Title: EIF5B, Eukaryotic translation initiation factor 5B, Felis catus [A0A5F5XCV2]

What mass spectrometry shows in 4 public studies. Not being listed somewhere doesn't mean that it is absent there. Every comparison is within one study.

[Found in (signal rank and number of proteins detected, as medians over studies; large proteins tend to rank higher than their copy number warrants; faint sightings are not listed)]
- blood serum	rank 830 of 1600 (1 study)
- oocytes	rank 1300 of 3200 (1 study)
- renal medulla	rank 1400 of 2400 (1 study)
- skeletal muscle	rank 1400 of 2100 (1 study)
- renal cortex	rank 1700 of 2600 (1 study)